## TRIM25 (TRIM25 protein) in Bos taurus

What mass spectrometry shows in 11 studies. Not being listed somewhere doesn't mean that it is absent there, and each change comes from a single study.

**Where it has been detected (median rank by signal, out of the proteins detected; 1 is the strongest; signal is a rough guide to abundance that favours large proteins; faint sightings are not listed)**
rumen epithelium  rank 310 of 3000 (1 study)
anterior pituitary  rank 780 of 3800 (1 study)
MDBK cells (Bos taurus with Caprine alphaherpesvirus 1)  rank 780 of 3100 (1 study)
kidney  rank 1100 of 5200 (1 study)
myoblasts  rank 1100 of 4800 (1 study)
MDBK cells  rank 990 of 3100 (1 study)
arcuate nucleus  rank 1300 of 4300 (1 study)
testis  rank 1300 of 4400 (1 study)
granulosa cells  rank 1400 of 4100 (1 study)
milk somatic cells  rank 920 of 1500 (1 study)
cumulus cells  rank 1300 of 2100 (1 study)

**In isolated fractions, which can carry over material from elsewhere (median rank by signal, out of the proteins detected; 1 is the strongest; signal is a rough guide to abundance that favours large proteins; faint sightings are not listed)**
uterine fluid, extracellular vesicles  rank 130 of 1200 (1 study)